TG 62:6

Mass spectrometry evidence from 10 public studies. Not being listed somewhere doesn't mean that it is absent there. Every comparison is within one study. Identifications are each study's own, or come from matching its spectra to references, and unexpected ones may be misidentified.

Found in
blood plasma (Homo sapiens): 2 studies
blood serum (Homo sapiens): 1 study
BT-549 cells (Homo sapiens): 1 study
hepatocytes (Homo sapiens): 1 study
Hep3B cells (Homo sapiens): 1 study
kidney (Mus musculus): 1 study
liver (Mus musculus): 1 study
inguinal adipose tissue (Mus musculus): 1 study
perigonadal adipose tissue (Mus musculus): 1 study
blood plasma (Rattus norvegicus): 1 study
blood serum (Rattus norvegicus): 1 study

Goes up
human Hep3B cells expressing wild-type PNPLA3; oleic acid (24 h) vs basal medium, in wild-type PNPLA3 cells: 3.9x (n=12)
human Hep3B cells expressing PNPLA3(I148M); oleic acid (24 h) vs basal medium, in PNPLA3(I148M) cells: 3.5x (n=12)

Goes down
plasma of obese postmenopausal breast cancer survivors on the South Beach diet weight-loss program; 1 month vs baseline on the South Beach diet: 1.9x (n=10)
serum of adult male and female Sprague-Dawley rats; repeated closed-head impacts vs sham, 4 h after: 1.9x (n=11)